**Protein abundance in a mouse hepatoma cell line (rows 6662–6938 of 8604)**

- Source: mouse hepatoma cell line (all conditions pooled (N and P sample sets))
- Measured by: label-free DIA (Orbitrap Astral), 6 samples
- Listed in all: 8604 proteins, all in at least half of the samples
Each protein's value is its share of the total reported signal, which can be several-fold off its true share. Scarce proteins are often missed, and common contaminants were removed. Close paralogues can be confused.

Phosphoprotein associated with glycosphingolipid-enriched microdomains 1 (Pag1): 6.8 ppm; Transport and Golgi organization 2 homolog (Tango2): 6.8 ppm; Family with sequence similarity 98, member C (Fam98c): 6.8 ppm; Proteasome assembly chaperone 4 (Psmg4): 6.8 ppm; Phagosome assembly factor 1 (Phaf1): 6.8 ppm; INO80 complex subunit E (Ino80e): 6.7 ppm; E3 ubiquitin-protein ligase RNF170 (Rnf170): 6.7 ppm; Required for drug-induced death protein 1 (Q8BGN9): 6.7 ppm; Selenocysteine insertion sequence-binding protein 2-like (Secisbp2l): 6.7 ppm; Ras association domain-containing protein 6 (Rassf6): 6.7 ppm; Pigment epithelium-derived factor (Serpinf1): 6.7 ppm; Cell death regulator Aven (Aven): 6.7 ppm; UDP-N-acetylglucosamine transferase subunit ALG13 (Alg13): 6.7 ppm; Potassium channel domain-containing protein (Kcnk5): 6.7 ppm; Homer protein homolog 3 (Homer3): 6.7 ppm; GSK3B-interacting protein (Gskip): 6.7 ppm, detected in 5 of 6.
Hereditary hemochromatosis protein homolog (Hfe): 6.7 ppm; Thiamine-triphosphatase (Thtpa): 6.7 ppm; Kinetochore protein Spc25 (Spc25): 6.7 ppm, detected in 3 of 6; Lariat debranching enzyme (Dbr1): 6.7 ppm; DNA excision repair protein ERCC-1 (Ercc1): 6.7 ppm, detected in 5 of 6; UPF0598 protein C8orf82 homolog (Q8VE95): 6.7 ppm; Surfeit locus protein 2 (Surf2): 6.7 ppm; Trans-Golgi network integral membrane protein 1 (Tgoln1): 6.7 ppm; Tyrosine-protein kinase STYK1 (Styk1): 6.7 ppm; Teashirt homolog 2 (Tshz2): 6.7 ppm; Oxysterols receptor LXR-beta (Nr1h2): 6.7 ppm; WD repeat-containing protein 62 (Wdr62): 6.7 ppm; tRNA (32-2'-O)-methyltransferase regulator THADA (Thada): 6.7 ppm; Sterol regulatory element-binding protein cleavage-activating protein (Scap): 6.7 ppm; Metallo-beta-lactamase domain-containing protein 1 (Mblac1): 6.7 ppm; Vacuolar protein sorting-associated protein 8 homolog (Vps8): 6.7 ppm.
DNA polymerase theta (Polq): 6.7 ppm; Zinc finger protein 431-like (Gm20939): 6.7 ppm; DNA polymerase kappa (Polk): 6.7 ppm; Mitogen-activated protein kinase 7 (Mapk7): 6.7 ppm; PMS1 homolog 1, mismatch repair system component (Pms1): 6.7 ppm; Cytochrome c oxidase assembly protein COX16 homolog, mitochondrial (Cox16): 6.7 ppm; Hdc homolog, cell cycle regulator (Heca): 6.7 ppm; TIMELESS-interacting protein (Tipin): 6.7 ppm, detected in 4 of 6; Ectopic P granules protein 5 homolog (Epg5): 6.7 ppm; Centrosomal AT-AC splicing factor (Cenatac): 6.7 ppm; 3-keto-steroid reductase/17-beta-hydroxysteroid dehydrogenase 7 (Hsd17b7): 6.7 ppm; Transcription factor 7-like 2 (Tcf7l2): 6.7 ppm; SREBP regulating gene protein (Spring1): 6.7 ppm; Trimethylguanosine synthase (Tgs1): 6.7 ppm; Mitoferrin-2 (Slc25a28): 6.7 ppm; Baculoviral IAP repeat-containing protein 5 (Birc5): 6.7 ppm, detected in 5 of 6.
Holliday junction recognition protein (Hjurp): 6.6 ppm; Cyclic AMP-responsive element-binding protein 5 (Creb5): 6.6 ppm, detected in 5 of 6; CCR4-NOT transcription complex subunit 6 (Cnot6): 6.6 ppm; Sorting nexin-29 (Snx29): 6.6 ppm; Amyloid beta precursor protein binding family B member 1 (Apbb1): 6.6 ppm; Myelin protein zero-like protein 3 (Mpzl3): 6.6 ppm; Baculoviral IAP repeat-containing protein 1b (Naip2): 6.6 ppm; Protein phosphatase Slingshot homolog 3 (Ssh3): 6.6 ppm; Protein kinase C alpha type (Prkca): 6.6 ppm; Glutathione S-transferase C-terminal domain-containing protein (Gstcd): 6.6 ppm; Striated muscle-specific serine/threonine-protein kinase (Speg): 6.6 ppm; N-acyl-aromatic-L-amino acid amidohydrolase (carboxylate-forming) (Acy3): 6.6 ppm; Protein AMN1 homolog (Amn1): 6.6 ppm; Protein cramped-like (Cramp1): 6.6 ppm; Cytosolic iron-sulfur assembly component 3 (Ciao3): 6.6 ppm; Methyl-CpG-binding domain protein 6 (Mbd6): 6.6 ppm.
DALR anticodon-binding domain-containing protein 3 (Dalrd3): 6.6 ppm; Centrosomal protein of 131 kDa (Cep131): 6.6 ppm; Tuberin (Tsc2): 6.6 ppm; Alkylglycerol monooxygenase (Agmo): 6.5 ppm; Equilibrative nucleoside transporter 3 (Slc29a3): 6.5 ppm; Retinitis pigmentosa 1 (human) (Rp1): 6.5 ppm; HAUS augmin-like complex subunit 1 (Haus1): 6.5 ppm; Interferon alpha/beta receptor 2 (Ifnar2): 6.5 ppm; tRNA N(3)-cytidine methyltransferase METTL2 (Mettl2): 6.5 ppm; Protein-lysine N-methyltransferase SMYD4 (Smyd4): 6.5 ppm; Centrobin (Cntrob): 6.5 ppm; Protein FAM117B (Fam117b): 6.5 ppm; Heat shock factor protein 1 (Hsf1): 6.5 ppm; Terminal uridylyltransferase 4 (Tut4): 6.5 ppm; Syntaxin-binding protein 4 (Stxbp4): 6.5 ppm; InaF motif containing 2 (Inafm2): 6.5 ppm.
Nucleolus and neural progenitor protein (Nepro): 6.5 ppm; Structure-specific endonuclease subunit MUS81 (Mus81): 6.5 ppm; Polyprenol dehydrogenase (Dhrsx): 6.5 ppm; Protein mono-ADP-ribosyltransferase PARP10 (Parp10): 6.5 ppm; Golgi apparatus membrane protein TVP23 homolog B (Tvp23b): 6.5 ppm, detected in 5 of 6; Acidic fibroblast growth factor intracellular-binding protein (Fibp): 6.5 ppm; SHC SH2 domain-binding protein 1 (Shcbp1): 6.5 ppm; Mitochondrial ubiquitin ligase activator of NFKB 1 (Mul1): 6.5 ppm; E3 ubiquitin-protein ligase CBL-B (Cblb): 6.5 ppm; Tyrosine-protein kinase ABL1 (Abl1): 6.5 ppm; Zinc fingers and homeoboxes protein 1 (Zhx1): 6.5 ppm; Mitochondrial inner membrane protease subunit 2 (Immp2l): 6.5 ppm, detected in 5 of 6; DNA-binding protein inhibitor ID-3 (Id3): 6.5 ppm; Methyltransferase like 27 (Mettl27): 6.5 ppm; Spindle assembly abnormal protein 6 homolog (Sass6): 6.5 ppm, detected in 4 of 6; Zfp111 protein (Zfp111): 6.5 ppm.
Biotin--protein ligase (Hlcs): 6.5 ppm; AP-5 complex subunit sigma-1 (Ap5s1): 6.5 ppm; Apol9a protein (Apol9a): 6.4 ppm; RAC-gamma serine/threonine-protein kinase (Akt3): 6.4 ppm; Atrial natriuretic peptide receptor 2 (Npr2): 6.4 ppm; Suppressor of tumorigenicity 7 protein (St7): 6.4 ppm; Gem-associated protein 8 (Gemin8): 6.4 ppm; Rotatin (Rttn): 6.4 ppm; Zinc finger CCCH-type antiviral protein 1-like (Zc3hav1l): 6.4 ppm; E3 ubiquitin-protein ligase RNF187 (Rnf187): 6.4 ppm; E3 ubiquitin-protein ligase RNF34 (Rnf34): 6.4 ppm; Ras-related protein Rab-22A (Rab22a): 6.4 ppm; Tripartite motif-containing protein 59 (Trim59): 6.4 ppm; C-terminal-binding protein 2 (Ctbp2): 6.4 ppm; SH3 and PX domain-containing protein 2A (Sh3pxd2a): 6.4 ppm; Transmembrane and coiled-coil domain-containing protein 6 (Tmco6): 6.4 ppm.
Arrestin domain-containing protein 1 (Arrdc1): 6.4 ppm; Olfactomedin-like protein 3 (Olfml3): 6.4 ppm; Codanin-1 (Cdan1): 6.4 ppm; Zinc finger protein 1 (Zfp1): 6.4 ppm; Transcriptional protein SWT1 (Swt1): 6.4 ppm; Distal membrane-arm assembly complex protein 1 (Dmac1): 6.4 ppm; Cell cycle checkpoint protein RAD1 (Rad1): 6.4 ppm; 5'-AMP-activated protein kinase catalytic subunit alpha-2 (Prkaa2): 6.4 ppm; NAD-dependent protein deacetylase sirtuin-7 (Sirt7): 6.4 ppm; CLK4-associating serine/arginine rich protein (Clasrp): 6.4 ppm; NCK-associated protein 5 (Nckap5): 6.4 ppm; Ankyrin repeat domain-containing protein 49 (Ankrd49): 6.4 ppm, detected in 5 of 6; N-glycosylase/DNA lyase (Ogg1): 6.4 ppm; Sorting nexin-11 (Snx11): 6.4 ppm; Zinc finger FYVE domain-containing protein 26 (Zfyve26): 6.4 ppm; Breast carcinoma-amplified sequence 1 homolog (Bcas1): 6.4 ppm.
Nectin-3 (Nectin3): 6.4 ppm; Proteasome subunit beta type-10 (Psmb10): 6.3 ppm; Protein tweety homolog 2 (Ttyh2): 6.3 ppm; Junction-mediating and -regulatory protein (Jmy): 6.3 ppm; TRAF3-interacting protein 1 (Traf3ip1): 6.3 ppm; Protein KIBRA (Wwc1): 6.3 ppm; Telomerase protein component 1 (Tep1): 6.3 ppm; CTP synthase 2 (Ctps2): 6.3 ppm; Thioredoxin reductase 3 (Txnrd3): 6.3 ppm; Protein Smaug homolog 1 (Samd4a): 6.3 ppm; Max-like protein X (Mlx): 6.3 ppm; Nuclear transcription factor Y subunit alpha (Nfya): 6.3 ppm; Protein lin-9 homolog (Lin9): 6.3 ppm; Protein phosphatase Slingshot homolog 2 (Ssh2): 6.3 ppm; CUE domain-containing protein 1 (Cuedc1): 6.3 ppm; Alpha/beta hydrolase domain-containing protein 17A (Abhd17a): 6.3 ppm.
PH domain leucine-rich repeat-containing protein phosphatase 1 (Phlpp1): 6.3 ppm; Tenascin XB (Tnxb): 6.3 ppm; V-set and immunoglobulin domain-containing protein 1 (Vsig1): 6.3 ppm; Interferon-related developmental regulator 1 (Ifrd1): 6.3 ppm; Toll-like receptor 3 (Tlr3): 6.3 ppm; Interleukin-6 receptor subunit beta (Il6st): 6.3 ppm; MIT domain-containing protein 1 (Mitd1): 6.3 ppm; NOP protein chaperone 1 (Nopchap1): 6.3 ppm; IQ domain-containing protein E (Iqce): 6.3 ppm; UDP-GalNAc:beta-1,3-N-acetylgalactosaminyltransferase 2 (B3galnt2): 6.3 ppm; Protein FAM234A (Fam234a): 6.3 ppm; CCR4-NOT transcription complex subunit 4 (Cnot4): 6.3 ppm; Tyrosine-protein phosphatase non-receptor type 3 (Ptpn3): 6.3 ppm; Tectonin beta-propeller repeat-containing protein 2 (Tecpr2): 6.3 ppm; Axin-1 (Axin1): 6.2 ppm; Sterile alpha motif domain-containing protein 9-like (Samd9l): 6.2 ppm.
Selenoprotein N (Selenon): 6.2 ppm; Ras-related protein Rab-40C (Rab40c): 6.2 ppm; Protein phosphatase 1 regulatory subunit 37 (Ppp1r37): 6.2 ppm; Complex III assembly factor LYRM7 (Lyrm7): 6.2 ppm, detected in 5 of 6; F-box/WD repeat-containing protein 8 (Fbxw8): 6.2 ppm; Protein CASC3 (Casc3): 6.2 ppm; E3 ubiquitin-protein ligase TRIM8 (Trim8): 6.2 ppm; Chromodomain-helicase-DNA-binding protein 9 (Chd9): 6.2 ppm; Membrane progesterone receptor epsilon (Paqr9): 6.2 ppm; Adenylate kinase isoenzyme 6 (Ak6): 6.2 ppm; Protein rogdi homolog (Rogdi): 6.2 ppm; Cancer-related nucleoside-triphosphatase homolog (Ntpcr): 6.2 ppm; Replication termination factor 2 (Rtf2): 6.2 ppm; NEDD4 family-interacting protein 2 (Ndfip2): 6.2 ppm; Vacuolar fusion protein MON1 homolog A (Mon1a): 6.2 ppm; Sperm-associated antigen 5 (Spag5): 6.2 ppm.
Meiotic nuclear division protein 1 homolog (Mnd1): 6.1 ppm, detected in 5 of 6; NK-tumor recognition protein (Nktr): 6.1 ppm; Ankyrin repeat domain-containing protein 26 (Ankrd26): 6.1 ppm; Tuftelin (Tuft1): 6.1 ppm; L-seryl-tRNA(Sec) kinase (Pstk): 6.1 ppm; Deoxycytidine kinase (Dck): 6.1 ppm; Multiple epidermal growth factor-like domains protein 8 (Megf8): 6.1 ppm; Biorientation of chromosomes in cell division protein 1 (Bod1): 6.1 ppm; Ras and Rab interactor 3 (Rin3): 6.1 ppm; UBX domain-containing protein 6 (Ubxn6): 6.1 ppm; TBC1 domain family member 25 (Tbc1d25): 6.1 ppm, detected in 5 of 6; Zinc finger HIT domain-containing protein 2 (Znhit2): 6.1 ppm; Cysteine protease ATG4B (Atg4b): 6.1 ppm; Immunity-related GTPase family M protein 3 (Igtp): 6.1 ppm; Nuclear factor interleukin-3-regulated protein (Nfil3): 6.1 ppm; Excitatory amino acid transporter 2 (Slc1a2): 6.1 ppm, detected in 4 of 6.
Histone lysine demethylase PHF8 (Phf8): 6.1 ppm; Transforming growth factor-beta receptor-associated protein 1 (Tgfbrap1): 6.1 ppm; Peroxynitrite isomerase THAP4 (Thap4): 6.1 ppm; Dual adapter for phosphotyrosine and 3-phosphotyrosine and 3-phosphoinositide (Dapp1): 6 ppm; NEDD4-binding protein 1 (N4bp1): 6 ppm; Zinc finger protein 84 (Zfp84): 6 ppm; Transmembrane protein 102 (Tmem102): 6 ppm; FH1/FH2 domain-containing protein 3 (Fhod3): 6 ppm; PHD finger protein 6 (Phf6): 6 ppm; 40-kDa huntingtin-associated protein (F8a1): 6 ppm; Complement C2 (C2): 6 ppm; Rho GTPase-activating protein 5 (Arhgap5): 6 ppm; Glutaredoxin-1 (Glrx): 6 ppm; Inositol hexakisphosphate kinase 1 (Ip6k1): 6 ppm; Histone H2A/H2B/H3 domain-containing protein (H2bc22): 6 ppm; WD and tetratricopeptide repeats protein 1 (Wdtc1): 6 ppm.
Centrosomal protein of 162 kDa (Cep162): 6 ppm; DNA replication ATP-dependent helicase/nuclease DNA2 (Dna2): 6 ppm, detected in 3 of 6; Protein CTLA-2-alpha (Ctla2a): 6 ppm; Guanine nucleotide exchange factor subunit RIC1 (Ric1): 6 ppm; Intracellular hyaluronan-binding protein 4 (Habp4): 6 ppm; tRNA wybutosine-synthesizing protein 3 homolog (Tyw3): 6 ppm; Pleckstrin homology domain-containing family M member 2 (Plekhm2): 6 ppm; Interleukin-17 receptor D (Il17rd): 6 ppm; Zinc finger protein 507 (Znf507): 6 ppm; Transmembrane protein 237 (Tmem237): 6 ppm; Rho GTPase-activating protein 32 (Arhgap32): 6 ppm; Probable inactive tRNA-specific adenosine deaminase-like protein 3 (Adat3): 6 ppm; T-complex protein 11-like protein 1 (Tcp11l1): 6 ppm; Low-density lipoprotein receptor-related protein 10 (Lrp10): 6 ppm; Dicarboxylate carrier UCP2 (Ucp2): 6 ppm, detected in 4 of 6; Low-density lipoprotein receptor-related protein 6 (Lrp6): 6 ppm.
EEF1AKMT4-ECE2 readthrough transcript protein (Eef1akmt4-Ece2): 6 ppm; tRNA (guanine(10)-N(2))-methyltransferase TRMT11 (Trmt11): 6 ppm; Glucose-fructose oxidoreductase domain-containing protein 1 (Gfod1): 5.9 ppm; Gametogenetin-binding protein 2 (Ggnbp2): 5.9 ppm; Cytochrome b-c1 complex subunit 9 (Uqcr10): 5.9 ppm; Ras-related protein Rab-20 (Rab20): 5.9 ppm; Transmembrane protein 150A (Tmem150a): 5.9 ppm, detected in 5 of 6; SPRY domain-containing SOCS box protein 2 (Spsb2): 5.9 ppm; Zinc finger and BTB domain-containing protein 14 (Zbtb14): 5.9 ppm; ERI1 exoribonuclease 3 (Eri3): 5.9 ppm; Membrane-bound glycerophospholipid O-acyltransferase 2 (Mboat2): 5.9 ppm; RIKEN cDNA 5430403G16 gene (Zfp1007): 5.9 ppm; N-acetylneuraminate (7)9-O-acetyltransferase (Casd1): 5.9 ppm; Alpha-1,3-mannosyl-glycoprotein 4-beta-N-acetylglucosaminyltransferase B (Mgat4b): 5.9 ppm; Cytochrome P450, family 4, subfamily f, polypeptide 13 (Cyp4f13): 5.9 ppm; Phosphomannomutase 1 (Pmm1): 5.9 ppm.
WD repeat domain phosphoinositide-interacting protein 1 (Wipi1): 5.9 ppm; DnaJ homolog subfamily C member 16 (Dnajc16): 5.9 ppm; THAP domain-containing protein 1 (Thap1): 5.9 ppm; B-cell lymphoma 6 protein homolog (Bcl6): 5.9 ppm, detected in 4 of 6; [Pyruvate dehydrogenase (acetyl-transferring)] kinase isozyme 2, mitochondrial (Pdk2): 5.9 ppm; Osteopetrosis-associated transmembrane protein 1 (Ostm1): 5.9 ppm; Serine/threonine-protein kinase ULK1 (Ulk1): 5.9 ppm; Histone-lysine N-methyltransferase KMT5C (Kmt5c): 5.9 ppm, detected in 5 of 6; TGF-beta-activated kinase 1 and MAP3K7-binding protein 2 (Tab2): 5.9 ppm; Constitutive coactivator of PPAR-gamma-like protein 2 (Fam120c): 5.8 ppm; Gamma-glutamylcyclotransferase (Ggct): 5.8 ppm; Ubiquitin carboxyl-terminal hydrolase MINDY-2 (Mindy2): 5.8 ppm; Chromodomain-helicase-DNA-binding protein 6 (Chd6): 5.8 ppm; Alpha- and gamma-adaptin-binding protein p34 (Aagab): 5.8 ppm, detected in 5 of 6; Rootletin (Crocc): 5.8 ppm; OTU domain-containing protein 5 (Otud5): 5.8 ppm.
DNA-binding protein inhibitor ID-1 (Id1): 5.8 ppm; C-X-C motif chemokine 3 (Cxcl3): 5.8 ppm; Troponin T, fast skeletal muscle (Tnnt3): 5.8 ppm, detected in 3 of 6; E3 ubiquitin-protein ligase MSL2 (Msl2): 5.8 ppm; Sialin (Slc17a5): 5.8 ppm; 5'-nucleotidase (Nt5e): 5.8 ppm; ETS domain-containing protein Elk-3 (Elk3): 5.8 ppm; BBSome interacting protein 1 (Bbip1): 5.8 ppm; Glycoprotein endo-alpha-1,2-mannosidase (Manea): 5.8 ppm; Zinc finger protein 407 (Zfp407): 5.8 ppm; Myocardin-related transcription factor A (Mrtfa): 5.8 ppm; Cell cycle checkpoint protein RAD17 (Rad17): 5.8 ppm; AMMECR1-like protein (Ammecr1l): 5.8 ppm; T-cell-specific guanine nucleotide triphosphate-binding protein 2 (Tgtp2/Tgtp1): 5.8 ppm; UPF0606 protein KIAA1549 (Kiaa1549): 5.8 ppm; Zinc fingers and homeoboxes protein 3 (Zhx3): 5.8 ppm.
Zinc transporter SLC39A7 (Slc39a7): 5.8 ppm; U7 snRNA-associated Sm-like protein LSm10 (Lsm10): 5.8 ppm; Pseudouridylate synthase RPUSD2 (Rpusd2): 5.8 ppm; Fibrocystin-L (Pkhd1l1): 5.7 ppm; Zinc finger protein 212 (Zfp212): 5.7 ppm.